Canis lupus APEX1 DNA-(apurinic or apyrimidinic site) endonuclease [J9PA46]

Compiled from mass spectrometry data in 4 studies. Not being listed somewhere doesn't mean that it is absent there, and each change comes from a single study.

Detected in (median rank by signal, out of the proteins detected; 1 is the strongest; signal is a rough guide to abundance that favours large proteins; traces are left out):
endothelial colony-forming cells — #680 of 7200 (1 study)
mammary tumor — #460 of 2000 (1 study)
SI-6 cells (Canis lupus familiaris with Influenza A virus) — #660 of 1300 (1 study)
MDCK cells (Canis lupus familiaris with Influenza A virus) — #750 of 1300 (1 study)

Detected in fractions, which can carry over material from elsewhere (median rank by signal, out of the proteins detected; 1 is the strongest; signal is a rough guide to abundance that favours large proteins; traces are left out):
duodenum, mucus — #910 of 3300 (1 study)
jejunum, mucus — #1000 of 3500 (1 study)